== Pgk1, Phosphoglycerate kinase 1, Mus musculus (entries 1 to 232 of 698) ==

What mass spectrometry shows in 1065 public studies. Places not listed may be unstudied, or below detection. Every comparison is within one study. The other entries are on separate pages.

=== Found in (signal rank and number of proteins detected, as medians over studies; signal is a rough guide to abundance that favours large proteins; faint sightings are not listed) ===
- cancer-associated fibroblasts | #8 of 5500 (1 study)
- lymph node T cells | #11 of 7000 (1 study)
- Th17 cells | #9 of 4600 (2 studies, 6 to 12)
- cone photoreceptors | #5 of 1100 (1 study)
- pericytes | #11 of 5000 (1 study)
- lung fibroblasts | #15 of 7100 (1 study)
- activated splenocytes | #13 of 5000 (1 study)
- LM3 cells | #14 of 5800 (1 study)
- cytotoxic T cells | #15 of 6600 (5 studies, 10 to 22)
- Ba/F3 cells | #13 of 4900 (3 studies, 10 to 25)
- B16 cells | #14 of 5600 (1 study)
- ML-1 cells | #16 of 7000 (1 study)
- N9 microglia | #18 of 6300 (1 study)
- nucleus pulposus | #16 of 4300 (1 study)
- rod photoreceptors | #8 of 1100 (1 study)
- IMG microglial cells | #22 of 7700 (2 studies, 20 to 24)
- Pfa1 cells | #17 of 4100 (1 study)
- posterior presomitic mesoderm | #23 of 7400 (1 study)
- MPC3 cells | #14 of 2500 (1 study)
- CLU177 cells | #18 of 4100 (1 study)
- 3T3-L1 adipocytes | #16 of 3000 (1 study)
- activated T cells | #14 of 2300 (1 study)
- Th2 cells | #26 of 7200 (2 studies, 23 to 28)
- rectus femoris muscle | #16 of 2700 (1 study)
- PMJ2-R cells | #6 of 370 (1 study)
- head | #24 of 5800 (1 study)
- retinal progenitor cells | #22 of 4700 (1 study)
- neural retina | #26 of 6200 (2 studies, 11 to 40)
- γδT17 cells | #26 of 6100 (1 study)
- NCU10K cells | #20 of 3600 (1 study)
- cultured microglia | #28 of 7000 (1 study)
- anterior presomitic mesoderm | #30 of 7500 (1 study)
- monocytic MDSCs | #15 of 1900 (1 study)
- T-cell blasts | #23 of 4100 (1 study)
- neocortex | #26 of 5100 (1 study)
- prefrontal cortex | #28 of 5600 (4 studies, 16 to 37)
- cardiac outflow tract | #29 of 6200 (1 study)
- Hoxb8-FL cells | #19 of 2600 (1 study)
- immortalized bone marrow-derived macrophages | #25 of 4400 (5 studies, 9 to 91)
- C2C12 cells | #27 of 4900 (3 studies, 14 to 29)
- BV-2 cells | #30 of 6000 (5 studies, 8 to 42)
- RAW264.7 cells | #24 of 3800 (6 studies, 7 to 59)
- EpH4 cells | #17 of 1800 (1 study)
- tenocytes | #32 of 6200 (1 study)
- retina | #22 of 3000 (16 studies, middle half 15 to 24)
- CD8+ T cells | #33 of 6500 (15 studies, middle half 20 to 76)
- cortico-hippocampal neurons | #26 of 3800 (1 study)
- TtT/GF cells | #19 of 2000 (1 study)
- muscle | #26 of 3500 (3 studies, 22 to 30)
- cortical astrocytes | #36 of 6500 (1 study)
- somites | #39 of 7500 (1 study)
- blood progenitor cells | #41 of 8300 (1 study)
- MIN6 cells | #34 of 5600 (2 studies, 23 to 46)
- NIH-3T3 cells | #30 of 4300 (9 studies, middle half 17 to 38)
- midbrain | #33 of 5100 (1 study)
- pancreatic cancer organoids | #35 of 5100 (1 study)
- GT1-7 cells | #31 of 3700 (1 study)
- ventral tegmental area | #29 of 3200 (1 study)
- bone marrow-derived dendritic cells (Mus musculus with Murine coronavirus) | #26 of 2600 (1 study)
- iKras PDAC cells | #37 of 5100 (1 study)
- preosteoclasts | #40 of 5600 (1 study)
- osteoclasts | #32 of 3400 (1 study)
- bEnd.3 cells | #40 of 5300 (2 studies, 18 to 62)
- kidney (Mus musculus with Mouse kidney parvovirus) | #25 of 2100 (1 study)
- gastruloids | #39 of 5000 (1 study)
- pluripotent stem cells | #46 of 7000 (1 study)
- corpus callosum | #40 of 5100 (2 studies, 34 to 45)
- B16-F10 cells | #48 of 7400 (1 study)
- cardiac endothelial cells | #26 of 2100 (1 study)
- bone marrow-derived macrophages | #34 of 3600 (13 studies, middle half 31 to 64)
- intestinal organoids | #39 of 4600 (3 studies, 35 to 70)
- bone marrow-derived dendritic cells | #31 of 2900 (2 studies, 26 to 36)
- lung neutrophils | #36 of 4000 (2 studies, 35 to 38)
- striatum | #40 of 4700 (11 studies, middle half 36 to 44)
- small intestine | #42 of 5200 (3 studies, 41 to 140)
- large intestine | #50 of 7300 (1 study)
- spinal cord neural stem cells | #43 of 5400 (1 study)
- thalamus | #42 of 5200 (2 studies, 35 to 50)
- Hoxb8-derived macrophages | #42 of 5100 (2 studies, 32 to 53)
- hematopoietic progenitor cells | #49 of 6600 (1 study)
- CGR8 cells | #47 of 6000 (1 study)
- LLC cells | #45 of 5500 (1 study)
- spinal cord macrophages | #56 of 8400 (1 study)
- mixed forebrain culture | #36 of 3300 (1 study)
- gastrocnemius muscle | #30 of 2300 (8 studies, middle half 26 to 40)
- E0771 cells | #49 of 6000 (1 study)
- diaphragm | #50 of 6100 (1 study)
- submandibular gland | #40 of 3900 (1 study)
- hippocampal neurons | #56 of 7300 (2 studies, 39 to 73)
- skin fibroblasts | #48 of 5400 (1 study)
- natural killer cells | #44 of 4600 (2 studies, 26 to 63)
- olfactory bulb | #40 of 3600 (3 studies, 35 to 44)
- immortalized macrophages | #39 of 3400 (2 studies, 31 to 47)
- fetal liver HSPCs | #41 of 3800 (1 study)
- fibroblasts | #54 of 6400 (2 studies, 45 to 62)
- extensor digitorum longus muscle | #40 of 3400 (2 studies, 20 to 59)
- lineage-negative bone marrow cells | #43 of 4000 (1 study)
- liver sinusoidal endothelial cells | #55 of 6500 (1 study)
- peripheral nerve | #37 of 2900 (1 study)
- lung tumor-derived cells | #29 of 1800 (1 study)
- cortical projection neurons | #26 of 1400 (1 study)
- preMegE bone marrow progenitors | #45 of 4200 (1 study)
- skeletal muscle | #38 of 3000 (18 studies, middle half 19 to 42)
- mini-oocytes | #54 of 6000 (1 study)
- embryo head | #60 of 7400 (1 study)
- thymus | #62 of 7800 (3 studies, 27 to 130)
- bone marrow monocytes | #45 of 4100 (1 study)
- tail tendon | #34 of 2300 (1 study)
- hippocampus | #45 of 4100 (49 studies, middle half 34 to 64)
- cultured hippocampal neurons | #47 of 4400 (1 study)
- bone marrow-derived macrophages (Mus musculus with Mycobacterium avium) | #33 of 2100 (1 study)
- macrophages | #53 of 5500 (2 studies, 22 to 84)
- cortex | #36 of 2500 (5 studies, 19 to 81)
- T cells | #51 of 5100 (4 studies, 22 to 84)
- pancreatic cancer cells | #61 of 7100 (1 study)
- cochlea | #26 of 1300 (1 study)
- lung tumor | #52 of 5000 (2 studies, 42 to 61)
- brain | #49 of 4400 (47 studies, middle half 38 to 66)
- lens | #41 of 3100 (2 studies, 34 to 48)
- pulmonary artery smooth muscle cells | #35 of 2200 (1 study)
- CD4+ T cells | #58 of 6100 (9 studies, middle half 35 to 150)
- neural stem cells | #44 of 3600 (4 studies, 22 to 64)
- cortical cultures (Mus musculus with Human alphaherpesvirus 1) | #48 of 4100 (1 study)
- colonic mucus | #30 of 1500 (1 study)
- muscle satellite cells | #40 of 2700 (1 study)
- forebrain | #53 of 4700 (2 studies, 30 to 76)
- flexor digitorum brevis muscle | #32 of 1700 (1 study)
- AML cells | #59 of 5600 (1 study)
- cerebral cortex | #53 of 4400 (16 studies, middle half 38 to 68)
- spinal cord stem cell cultures | #56 of 4900 (1 study)
- blood myeloid cells | #62 of 6000 (1 study)
- quadriceps muscle | #45 of 3100 (3 studies, 38 to 54)
- RAW264.7 cells (Mus musculus with Streptococcus suis) | #43 of 2800 (1 study)
- kidney | #55 of 4600 (29 studies, middle half 31 to 86)
- soleus muscle | #48 of 3500 (8 studies, middle half 42 to 69)
- frontal cortex | #54 of 4200 (3 studies, 32 to 57)
- cortical thymic epithelial cells | #45 of 2900 (1 study)
- bone marrow inflammatory monocytes | #68 of 6700 (1 study)
- MutuDC cells | #67 of 6400 (1 study)
- brainstem | #59 of 5000 (2 studies, 55 to 63)
- triceps brachii muscle | #38 of 2000 (1 study)
- Renca cells | #26 of 920 (1 study)
- motor cortex | #39 of 2100 (1 study)
- spinal cord | #49 of 3300 (6 studies, 26 to 70)
- hippocampal CA pyramidal cell layer | #53 of 3800 (1 study)
- dentate gyrus granule cell layer | #53 of 3700 (1 study)
- MH22a cells | #69 of 6300 (1 study)
- embryonic cerebral cortex | #68 of 6200 (2 studies, 65 to 72)
- lens fiber cells | #42 of 2300 (1 study)
- lymph node fibroblastic reticular cells | #46 of 2800 (1 study)
- BMA3.1A7 cells | #66 of 5500 (1 study)
- C2C12 myoblasts | #37 of 1700 (1 study)
- primary neurons | #64 of 5000 (2 studies, 33 to 95)
- AML12 cells | #59 of 4100 (3 studies, 34 to 60)
- Y1 cells | #54 of 3400 (1 study)
- left atrium | #68 of 5300 (2 studies, 30 to 100)
- muscle stem cells | #72 of 5900 (2 studies, 46 to 98)
- spleen T cells | #55 of 3300 (1 study)
- muscle-tendon junction | #56 of 3400 (1 study)
- primary hepatocytes | #68 of 4900 (2 studies, 42 to 95)
- suprachiasmatic nucleus | #38 of 1500 (1 study)
- pancreatic islets | #73 of 5500 (7 studies, 49 to 290)
- hypothalamus | #62 of 3900 (9 studies, middle half 39 to 70)
- embryonic fibroblasts | #70 of 4800 (26 studies, middle half 49 to 100)
- tibialis anterior muscle | #44 of 1900 (4 studies, 37 to 48)
- astrocytes | #84 of 6800 (2 studies, 39 to 130)
- brown adipose tissue | #64 of 3800 (12 studies, middle half 53 to 78)
- blood basophils | #63 of 3700 (1 study)
- left ventricle | #71 of 4600 (7 studies, 38 to 150)
- right atrium | #78 of 5500 (2 studies, 37 to 120)
- cerebellum | #62 of 3400 (13 studies, middle half 47 to 89)
- hippocampal slice culture | #45 of 1800 (1 study)
- bone marrow neutrophils | #66 of 3700 (4 studies, 34 to 140)
- reprogrammed hepatocytes | #67 of 3800 (1 study)
- Hoxb8 progenitor cells | #76 of 4800 (1 study)
- heart infarct border zone | #60 of 2900 (1 study)
- nucleus accumbens | #46 of 1700 (4 studies, 21 to 76)
- liver endothelial cells | #72 of 4100 (1 study)
- small cell lung cancer cells | #86 of 5700 (1 study)
- subcutaneous adipose tissue | #90 of 6200 (2 studies, 83 to 96)
- hepatocellular carcinoma tumor | #38 of 1100 (1 study)
- embryonic stem cells | #83 of 5000 (25 studies, middle half 38 to 120)
- liver | #78 of 4300 (100 studies, middle half 58 to 110)
- colon | #69 of 3300 (12 studies, middle half 56 to 78)
- gonadal adipose tissue | #96 of 6400 (1 study)
- pre-B cells | #66 of 3000 (2 studies, 42 to 90)
- brain endothelial cells | #67 of 3100 (7 studies, 16 to 210)
- activated B cells | #110 of 7800 (2 studies, 88 to 130)
- spleen B cells | #94 of 5900 (2 studies, 85 to 100)
- lung adenocarcinoma cells | #93 of 5500 (1 study)
- ventral mesencephalon | #49 of 1500 (1 study)
- glomeruli | #130 of 9700 (1 study)
- distal colon | #100 of 6000 (1 study)
- podocytes | #96 of 5500 (2 studies, 49 to 140)
- embryonic heart ventricle | #29 of 500 (1 study)
- induced regulatory T cells | #80 of 3800 (1 study)
- subcutaneous white adipose tissue | #100 of 6100 (3 studies, 95 to 180)
- J774A.1 macrophages | #13 of 98 (1 study)
- paw skin | #110 of 6900 (2 studies, 94 to 120)
- cortical neurons | #92 of 4900 (9 studies, middle half 40 to 150)
- bone marrow | #68 of 2600 (5 studies, 15 to 110)
- sciatic nerve | #89 of 4500 (5 studies, 50 to 130)
- caudate putamen | #51 of 1500 (1 study)
- sublingual gland | #83 of 3900 (1 study)
- inhibitory forebrain neurons | #82 of 3800 (1 study)
- spleen | #100 of 6100 (13 studies, middle half 85 to 140)
- medial forebrain bundle | #53 of 1500 (1 study)
- right ventricle | #96 of 4800 (4 studies, 49 to 140)
- preCFU-E bone marrow progenitors | #92 of 4400 (1 study)
- renal proximal tubule cells | #63 of 2000 (1 study)
- hematopoietic stem cells | #55 of 1500 (3 studies, 50 to 370)
- cecum | #92 of 4200 (1 study)
- KPK cells | #87 of 3700 (1 study)
- J774A.1 cells | #82 of 3200 (2 studies, 63 to 100)
- Hoxb8-derived neutrophils | #91 of 3900 (1 study)
- kidney medullary cells | #95 of 4200 (1 study)
- intestine | #110 of 6000 (4 studies, 73 to 280)
- adipose tissue | #120 of 6500 (1 study)
- seminal vesicle | #35 of 560 (1 study)
- colon (Mus musculus with Citrobacter rodentium) | #100 of 4700 (1 study)
- Pfa1 embryonic fibroblasts | #65 of 1900 (1 study)
- brain interstitial fluid | #34 of 510 (1 study)
- Hepa 1-6 cells | #120 of 6100 (2 studies, 13 to 220)
- neuroblastoma tumor | #140 of 8200 (2 studies, 130 to 150)
- hepatocytes | #96 of 3900 (5 studies, 83 to 650)
- cortical neurons (Mus musculus with West Nile virus) | #110 of 4800 (1 study)
- B cells | #120 of 6000 (3 studies, 45 to 180)
- heart left ventricle | #78 of 2500 (8 studies, middle half 54 to 130)
- jejunum | #100 of 4500 (4 studies, 72 to 240)
- epididymal white adipose tissue | #110 of 4800 (5 studies, 67 to 150)
- colon epithelial cells | #110 of 4700 (5 studies, 18 to 360)
- proximal colon | #130 of 5900 (1 study)